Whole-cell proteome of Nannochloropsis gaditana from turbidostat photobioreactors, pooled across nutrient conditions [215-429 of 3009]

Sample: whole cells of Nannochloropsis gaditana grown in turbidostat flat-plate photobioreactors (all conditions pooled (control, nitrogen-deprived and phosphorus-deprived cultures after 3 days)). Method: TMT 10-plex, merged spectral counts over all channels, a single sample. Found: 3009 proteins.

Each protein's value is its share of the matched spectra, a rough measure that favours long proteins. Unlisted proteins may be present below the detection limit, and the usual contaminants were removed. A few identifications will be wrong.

rank	symbol	accession	protein_name	amount (%)
215	NGA_0448400	K8Z7F5	Soul heme-binding protein	0.087
216	atpE	K9ZV64	ATP synthase epsilon chain, chloroplastic	0.087
217	atpF	T1RGX4	ATP synthase CF0 B chain subunit I	0.087
218	LDHA	K8Z4U9	D-lactate dehydrogenase	0.087
219	Naga_100066g24	W7TFU8	U5 small nuclear ribonucleoprotein helicase	0.087
220	NGATSA_3017000	I2CP03	Long-chain acyl-CoA synthetase	0.086
221	MPP	W7U357	Mitochondrial-processing peptidase alpha subunit	0.086
222	GSR	W7TLC8	Glutathione reductase (NADPH)	0.086
223	petJ	K9ZXM5	Cytochrome c6	0.086
224	Naga_100010g59	W7TJC3	Adenylosuccinate lyase	0.084
225	Naga_100958g1	W7TPW2	Uncharacterized protein	0.084
226	clpC	K9ZV84	ATP-dependent Clp protease	0.084
227	hemB	W7TUE6	Delta-aminolevulinic acid dehydratase	0.084
228	Naga_100034g4	W7TW19	Exo-beta--glucanase	0.084
229	Naga_100042g43	W7U8W3	Nadp-dependent glyceraldehyde-3-phosphate dehydrogenase	0.084
230	Naga_100057g17	W7TS38	Asparagine synthetase	0.084
231	NGA_0115501	K8Z4E8	S-adenosylmethionine mitochondrial carrier protein	0.084
232	Naga_100011g77	W7TPY3	Translation protein SH3	0.084
233	Naga_100004g37	W7U6B0	Uncharacterized protein	0.084
234	Naga_100203g6	W7TSV2	Glu leu phe val dehydrogenase	0.084
235	NGATSA_3056600	I2CSG2	Ubiquitin-activating enzyme E1	0.082
236	Naga_100125g16	W7TNN5	Ribosomal protein L18e/L15P	0.082
237	Naga_100079g2	W7TIZ8	Propionyl-alpha subunit	0.082
238	NGA_0169410	K8Z4P9	Rna binding protein	0.082
239	inorganic	W7TN19	H+-translocating pyrophosphatase family	0.082
240	Naga_100003g11	W7UB75	Uncharacterized protein	0.082
241	Naga_100001g49	W7U1Y5	Type i polyketide synthase	0.082
242	NGATSA_3007300	I2CNZ0	RNA helicase	0.082
243	Naga_100128g5	W7U134	NADH-cytochrome b5 reductase	0.08
244	Naga_100034g11	W7TKW5	Armadillo-like helical	0.08
245	Naga_100097g18	W7TIL9	Saccharopine dehydrogenase	0.08
246	NGA_0723500	K8ZC45	Subtilisin-like serine peptidase	0.078
247	Naga_100007g121	W7TPS8	Isoleucyl-trna synthetase	0.078
248	Naga_100272g1	W7TMK2	Beta-aspartyl asparaginyl family	0.078
249	Naga_100021g70	W7TFK4	Tubulin alpha chain	0.078
250	NGATSA_3004200	I2CNZ3	C2 domain protein	0.078
251	rpl3	A0A023PKE1	50S ribosomal protein L3, chloroplastic	0.078
252	Naga_100038g9	W7TMH8	Udp-sulfoquinovose synthase	0.076
253	Naga_100033g33	W7UCS5	Phosphoribosylaminoimidazole carboxylase	0.076
254	Naga_100268g2	W7TH71	Pyrophosphate-dependent phosphofructose kinase	0.076
255	Naga_100048g8	W7TZ20	Homoaconitate hydratase family protein	0.076
256	Naga_100009g84	W7U6S0	60s acidic ribosomal protein p0	0.076
257	Naga_100062g4	W7TM64	Transketolase	0.076
258	RPE	W7TD18	Ribulose-phosphate 3-epimerase	0.076
259	Naga_100155g8	W7TQB9	Tryptophan synthetase	0.076
260	Naga_100136g4	W7TQD1	Pyruvate dehydrogenase E1 component subunit alpha	0.076
261	Naga_100019g53	W7T4L1	Histone H2A	0.076
262	Naga_100041g2	W7TL25	Elongation factor 1	0.076
263	psaF	K9ZV47	Photosystem I reaction center subunit III	0.076
264	Naga_100034g18	W7TKT1	60s ribosomal protein l18a	0.076
265	PDS	W7TCB4	Phytoene desaturase	0.076
266	Naga_100017g24	W7U1V7	Stress-inducible protein sti1	0.074
267	ycf59	K9ZWB6	Magnesium-protoporphyrin IX monomethyl ester [oxidative] cyclase	0.074
268	Naga_100031g28	W7U0D4	Succinyl-ligase subunit mitochondrial	0.074
269	Naga_100024g37	W7TSA7	Succinate dehydrogenase [ubiquinone] flavoprotein subunit, mitochondrial	0.074
270	Naga_100047g5	W7TDG4	26s proteasome non-atpase regulatory subunit 3	0.074
271	Naga_100038g3	W7U315	Dead-box atp-dependent rna helicase	0.074
272	Naga_100007g50	W7U8D0	Protein kinase, ATP binding site	0.074
273	Naga_100475g1	W7TJS6	Uncharacterized protein	0.074
274	Naga_100159g7	W7TEA2	40S ribosomal protein S6	0.074
275	Naga_100208g3	W7TFQ7	Xanthine dehydrogenase	0.074
276	LHCP5	W7TCK1	Chloroplast light harvesting protein isoform 4	0.074
277	NDA	W7TU07	Pyridine nucleotide-disulfide oxidoreductase, FAD/NAD(P)-binding domain protein	0.074
278	Naga_100192g9	W7U372	Cullin-associated nedd8-dissociated protein 1	0.074
279	Naga_100190g12	W7TYA7	Phosphoribosylformylglycinamidine cyclo-ligase	0.074
280	Naga_100040g21	W7TTW2	Uncharacterized protein	0.072
281	Naga_100194g2	W7U2K1	Zeaxanthin epoxidase	0.072
282	Naga_100067g11	W7TNV2	Peptidyl-prolyl cis-trans isomerase	0.072
283	Naga_100021g68	W7TI88	Phosphoadenosine phosphosulfate reductase	0.072
284	Naga_100258g4	W7UBH4	protochlorophyllide reductase	0.072
285	Naga_100203g9	W7U0E4	Proteasome activator subunit 1	0.072
286	Naga_100148g8	W7TX94	Tpr repeat-containing thioredoxin ttl1	0.072
287	Naga_100014g23	W7TJB0	Dihydroxy-acid dehydratase	0.072
288	Naga_100073g12	W7TJK4	Stress-induced protein sti1	0.072
289	Naga_100379g2	W7U2F1	Ribosomal protein l19	0.072
290	Naga_100012g93	W7T4X8	Dipeptidyl-peptidase 3	0.072
291	rpl12	K9ZWF9	50S ribosomal protein L12, chloroplastic	0.072
292	NGATSA_3004000	I2CNX7	Pre-mRNA-processing factor 8	0.072
293	rpl2	K9ZXH4	50S ribosomal protein L2, chloroplastic	0.072
294	Naga_100546g4	W7TYD4	Manganese lipoxygenase	0.07
295	Naga_100038g31	W7TJK3	Importin subunit beta-1	0.07
296	Naga_100442g3	W7TBQ5	FAS1 domain protein	0.07
297	Naga_100198g12	W7TJ56	Uncharacterized protein	0.07
298	Naga_100014g51	W7U0I2	Ribosomal protein l12	0.07
299	OsNAAT1	W7TAZ1	Alanine-2-oxoglutarate aminotransferase 2	0.07
300	nad11	T1R8C8	NADH dehydrogenase subunit 11	0.07
301	Naga_100010g22	W7TJF5	Nucleoredoxin	0.07
302	Naga_100002g3	W7TZ10	Mpv17/PMP22	0.07
303	Naga_100014g31	W7TJ93	Mpv17-like protein	0.07
304	NGATSA_3039200	I2CP76	V-type H+-transporting ATPase 54 kD subunit	0.068
305	rpl1	A0A023PJP4	Large ribosomal subunit protein uL1c	0.068
306	Naga_100061g30	W7TJM7	T-complex protein 1 subunit zeta isoform a	0.068
307	NGATSA_3001800	I2CPF4	Rnp domain-containing protein	0.068
308	Naga_100051g29	W7TM73	Superoxide dismutase	0.068
309	RP-L27E	W7TQD3	Large subunit ribosomal protein L27e	0.068
310	Naga_100004g146	W7TQE4	Phospho-2-dehydro-3-deoxyheptonate aldolase	0.068
311	Naga_100001g69	W7U0Z1	Hydantoin utilization protein a	0.068
312	Naga_100114g2	W7TR43	Photosystem II stability/assembly factor	0.068
313	NGATSA_3008100	I2CNX8	Potassium sodium efflux p-type atpase	0.068
314	Naga_100026g62	W7UBN0	WD40-repeat-containing protein	0.068
315	Naga_100638g3	W7TSR6	60s ribosomal protein l21-a	0.068
316	Naga_100131g7	W7U6U0	Apoptosis inducing factor	0.066
317	Naga_100030g5	W7TTN9	Chlorophyll A-B binding protein	0.066
318	Naga_100005g68	W7TYC1	Short-chain dehydrogenase reductase acting with nad or nadp as acceptor	0.066
319	Naga_100158g17	W7TA90	40S ribosomal protein S7	0.066
320	Naga_100385g2	W7TK08	Acyl carrier protein	0.066
321	psaL	K9ZX25	Photosystem I reaction center subunit XI	0.066
322	Naga_100052g38	W7T4V3	Ribosomal protein l32	0.066
323	LHCP34	W7T6P5	Light-harvesting protein	0.066
324	Naga_100348g1	W7TXQ4	Ribosomal protein S7, conserved site	0.066
325	Naga_100192g5	W7U367	Cytokinin riboside 5'-monophosphate phosphoribohydrolase LOG	0.066
326	cox2	K9ZVJ2	Cytochrome c oxidase subunit 2	0.066
327	Naga_100926g1	W7TEK6	Uncharacterized protein	0.066
328	Naga_100084g10	W7U0X5	Luminal binding protein	0.066
329	Naga_100054g15	W7TZK1	Uncharacterized protein	0.066
330	CYP97F4	W7UBA8	Cytochrome p450	0.066
331	NGA_0361402	W7TIJ2	Chalcone isomerase, subgroup	0.066
332	Naga_100014g40	W7U0H6	Chaperonin	0.066
333	Naga_100034g16	W7TW40	Betaine aldehyde dehydrogenase	0.066
334	Naga_100120g16	W7U631	Uncharacterized protein	0.064
335	Naga_100136g14	W7U8N9	40s ribosomal protein s14	0.064
336	Naga_100010g85	W7TMD6	Mitochondrial phosphate transporter	0.064
337	Naga_100108g3	W7TKA6	40S ribosomal protein SA	0.064
338	MCAT	S5VRZ9	Malonyl-:acp transacylase	0.064
339	Naga_100063g10	W7TTX8	Uncharacterized protein	0.064
340	Naga_100809g1	W7U026	Proteasome subunit alpha type	0.064
341	Naga_100120g1	W7TPV3	Cell division protein	0.064
342	rps7	K9ZV58	30S ribosomal protein S7, chloroplastic	0.064
343	NGA_0392300	K8YS35	Periplasmic binding protein	0.064
344	Naga_100005g25	W7TYA6	Photosystem ii 11 kd protein	0.064
345	LHCP29	W7TFG9	Light harvesting complex protein	0.064
346	NGA_0429000	K8YUK2	Uncharacterized protein	0.064
347	Naga_100893g2	W7TQB5	Uncharacterized protein	0.064
348	RHD3a	W7TE62	GTP-binding protein	0.064
349	Naga_100012g58	W7TMB5	Histone H2A	0.064
350	Naga_100852g1	W7T0E9	Nitrite reductase	0.064
351	DNAJA2	K8YWQ8	DnaJ subfamily A member 2-like protein	0.064
352	Naga_100007g107	W7U882	Rna binding s1 domain protein	0.062
353	Naga_100638g4	W7T973	40s ribosomal protein s13	0.062
354	Naga_100122g11	W7TNB8	20 kDa chaperonin	0.062
355	Naga_100667g1	W7T3X6	60s ribosomal protein l3	0.062
356	Naga_100665g2	W7TZ92	Coproporphyrinogen iii oxidase chloroplast	0.062
357	NGATSA_3024600	I2CRD5	Ethylmalonic encephalopathy 1	0.062
358	Naga_101493g1	W7T9Q9	Uncharacterized protein	0.062
359	Naga_100137g3	W7TTG5	Poly-binding protein 3	0.062
360	Naga_100020g14	W7TUF4	60s ribosomal protein l17-2	0.062
361	GTS	W7TTC6	Aminoacyl-tRNA synthetase, class I, conserved site	0.062
362	Naga_100013g52	W7UCJ8	Fatty acid desaturase type 2	0.062
363	ZDS	W7UB54	Zeta-carotene desaturase	0.062
364	Naga_100106g12	W7UAQ7	persulfide dioxygenase	0.062
365	NGATSA_3002900	I2CQP6	Glycoside hydrolase family 8	0.062
366	NGA_0357120	K8Z7S3	Coatomer subunit beta	0.062
367	Naga_100100g13	W7TTE5	GTP-binding nuclear protein	0.062
368	Naga_100012g14	W7T4W4	Ankyrin	0.062
369	Naga_100018g43	W7TL69	Prohibitin	0.062
370	NGA_0486500	K8Z6D5	Triosephosphate isomerase	0.06
371	Naga_100044g24	W7U618	Exportin 1	0.06
372	Naga_100009g92	W7U6U2	DNA-binding SAP	0.06
373	Naga_100115g7	W7UAZ3	Uncharacterized protein	0.06
374	Naga_100005g95	W7TPQ6	Thioredoxin domain protein	0.06
375	PGM	K8YYJ2	Phosphoglucomutase	0.06
376	rps5	K9ZVA7	30S ribosomal protein S5, chloroplastic	0.06
377	Naga_100044g11	W7U5I6	40s ribosomal protein s15a	0.06
378	NGATSA_3016900	I2CR44	Light-harvesting protein	0.06
379	Naga_100222g2	W7TYH4	Putative serca-type calcium atpase	0.06
380	CAT	W7T2K9	Catalase	0.06
381	NGA_0452300	W7UAH6	Glyoxalase domain-containing 4-like protein	0.06
382	rps3	A0A023PKX5	30S ribosomal protein S3, chloroplastic	0.06
383	Naga_100824g2	W7U348	ATPase, F0 complex, subunit D, mitochondrial	0.06
384	psaC	K9ZXQ2	Photosystem I iron-sulfur center	0.06
385	Naga_100024g60	W7TSA3	Rab11 family gtpase	0.06
386	Naga_100041g5	W7TC34	Poly binding cytoplasmic isoform cra_c	0.06
387	Naga_100067g14	W7TFW5	Uncharacterized protein	0.06
388	NGATSA_3007000	I2CQT1	Calnexin	0.06
389	Naga_101335g1	W7U0U0	Ascorbate peroxidase	0.06
390	Naga_100027g24	W7TCM5	Threonyl-trna synthetase	0.058
391	NGATSA_3003600	I2CQQ3	Oligopeptidase a	0.058
392	Naga_100198g7	W7TBA7	Uncharacterized protein	0.058
393	Naga_100100g12	W7UBY6	Uncharacterized protein	0.058
394	CM-PDT-PDH	W7U342	Arogenate dehydrogenase	0.058
395	OTSA	W7TD30	Alpha,alpha-trehalose-phosphate synthase (UDP-forming)	0.058
396	NGATSA_3021000	I2CP43	T-complex protein 1 subunit beta	0.058
397	rpl6	K9ZXJ2	50S ribosomal protein L6, chloroplastic	0.058
398	Naga_100032g46	W7THG9	Arginine biosynthesis bifunctional protein ArgJ, mitochondrial	0.058
399	Naga_100199g4	W7TNY2	Epimerase 4-reductase	0.058
400	Naga_100002g173	W7TRD5	3-oxoacyl-[acyl-carrier-protein] synthase	0.058
401	Naga_100005g16	W7TPH9	Peptidyl-prolyl cis-trans isomerase	0.058
402	Naga_100005g134	W7TPE4	Uncharacterized protein	0.058
403	Naga_100102g9	W7TR66	Fad linked oxidase domain-containing protein	0.058
404	NGA_0718700	K8ZC12	Uncharacterized protein	0.056
405	Naga_101141g1	W7T9L0	Fibronectin type-III domain-containing protein	0.056
406	Naga_100047g14	W7TVF9	Ribosomal protein s25	0.056
407	Naga_100118g22	W7T749	Bacterioferritin comigratory protein	0.056
408	SEC11	K8ZB45	Signal peptidase I	0.056
409	NGATSA_3056800	I2CP10	Long-chain acyl-CoA ligase	0.056
410	Naga_100199g6	W7TZB8	Trimeric LpxA	0.056
411	Naga_101068g1	W7TKX6	Ribosomal protein L28e	0.056
412	Naga_100011g41	W7T617	Methyltransferase type 11	0.056
413	RP-S9E	W7TRI6	Small subunit ribosomal protein S9e	0.056
414	rps4	K9ZV42	30S ribosomal protein S4, chloroplastic	0.056
415	Naga_100001g107	W7U1M1	Methylmalonyl-CoA mutase mitochondrial	0.056
416	Naga_100027g2	W7TKH6	T-complex protein 1 subunit epsilon	0.056
417	Naga_100157g14	W7T4N2	Uncharacterized protein	0.056
418	rpoC2	K9ZV60	DNA-directed RNA polymerase	0.056
419	Naga_100040g45	W7TUQ6	Nhl repeat containing protein 2	0.056
420	NGA_0710700	K8Z940	Uncharacterized protein	0.056
421	Naga_100001g222	W7TL20	Phosphatidylinositol kinase	0.056
422	Naga_100067g2	W7T7G7	Seryl-trna synthetase	0.056
423	Naga_100005g21	W7TEB6	Uncharacterized protein	0.056
424	Naga_100037g8	W7TQ69	Transformation transcription domain-associated protein	0.056
425	Naga_100099g18	W7U484	Ribosomal protein L15	0.056
426	Naga_100020g11	W7TLA3	Prohibitin	0.056
427	Naga_100228g7	W7T0L9	RNA helicase,ATP-dependent, DEAD-box type	0.056
428	rpl4	K9ZX06	50S ribosomal protein L4	0.056
429	ILVE	K8Z6W3	Branched-chain amino acid aminotransferase	0.056